boca, LDLR chaperone boca in Drosophila melanogaster

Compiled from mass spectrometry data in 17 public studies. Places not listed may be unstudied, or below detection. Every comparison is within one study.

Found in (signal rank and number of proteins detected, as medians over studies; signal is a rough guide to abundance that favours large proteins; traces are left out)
S2 cells	rank 390 of 1400 (1 study)
S2 cells (Drosophila melanogaster with Cricket paralysis virus)	rank 400 of 1400 (1 study)
S2R+ cells	rank 970 of 4200 (1 study)
testis	rank 1300 of 5700 (1 study)
larva	rank 1200 of 5100 (2 studies, 1000 to 1400)
prepupa	rank 1400 of 6900 (1 study)
head	rank 1600 of 4600 (4 studies, 530 to 1600)
midgut	rank 1100 of 2400 (1 study)
whole body	rank 2000 of 4900 (2 studies, 1400 to 2500)
flight muscle	rank 1400 of 2200 (1 study)

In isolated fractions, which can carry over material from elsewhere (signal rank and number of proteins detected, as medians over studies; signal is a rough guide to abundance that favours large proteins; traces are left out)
L2-4 cells, soluble nuclear extract	rank 450 of 3800 (1 study)
L2-4 cells, membranes	rank 510 of 3900 (1 study)
L2-4 cells, chromatin	rank 590 of 3400 (1 study)
S2 cells, lipid droplets	rank 680 of 4100 (1 study)
L2-4 cells, cytoplasm	rank 860 of 3300 (1 study)

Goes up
P. entomophila infection (16 h) vs uninfected [dissected guts of adult female Drosophila melanogaster]: 1.8x (n=5)

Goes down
POLγ exonuclease-deficient mtDNA mutator vs tamas wild-type control [fat body of third instar Drosophila melanogaster larvae]: 1.7x (n=4)

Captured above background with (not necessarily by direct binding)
Golgi Mgat2-TurboID vs cytosolic V5-TurboID labeling [NeutrAvidin pull-downs of biotinylated proteins from fat body of Drosophila melanogaster larvae 6 h after wing imaginal disc ablation]: 470x (n=3)
ER BirA*G3-ER vs cytosolic V5-TurboID labeling [NeutrAvidin pull-downs of biotinylated proteins from fat body of Drosophila melanogaster larvae 6 h after wing imaginal disc ablation]: 460x (n=3)
Golgi Mgat2-TurboID vs lacZ without TurboID [NeutrAvidin pull-downs of biotinylated proteins from fat body of Drosophila melanogaster larvae 6 h after wing imaginal disc ablation]: 160x (n=3)
Golgi Mgat2-TurboID vs cytosolic V5-TurboID labeling [NeutrAvidin pull-downs of biotinylated proteins from fat body of Drosophila melanogaster larvae 0 h after wing imaginal disc ablation]: 920x (n=3); this study has 3 more such comparisons
dSTING-MiniTurbo pull-down vs EGFP control [streptavidin pull-downs of biotinylated proteins from Drosophila S2 cells]: 490x (n=6)